## Kcnd3 (A-type voltage-gated potassium channel KCND3) in Rattus norvegicus

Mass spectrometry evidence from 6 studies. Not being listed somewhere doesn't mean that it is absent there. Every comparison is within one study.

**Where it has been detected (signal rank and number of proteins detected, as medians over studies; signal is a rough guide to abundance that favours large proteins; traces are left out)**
• brain: rank 2800 of 6100 (2 studies, 2100 to 3500)
• hippocampus: rank 3400 of 8500 (2 studies, 3300 to 3400)
• lateral septum: rank 2500 of 3800 (1 study)
• neurointermediate lobe of pituitary: rank 4800 of 7800 (1 study)